== BCAR1 protein (BCAR1) in Bos taurus ==

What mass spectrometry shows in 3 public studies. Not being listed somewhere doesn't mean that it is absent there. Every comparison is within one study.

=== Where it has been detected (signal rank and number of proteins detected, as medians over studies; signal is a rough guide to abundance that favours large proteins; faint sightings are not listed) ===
• MDBK cells (Bos taurus with Caprine alphaherpesvirus 1)	rank 1400 of 3100 (1 study)
• MDBK cells	rank 1400 of 3100 (1 study)
• kidney	rank 2000 of 5200 (1 study)
• granulosa cells	rank 2900 of 4100 (1 study)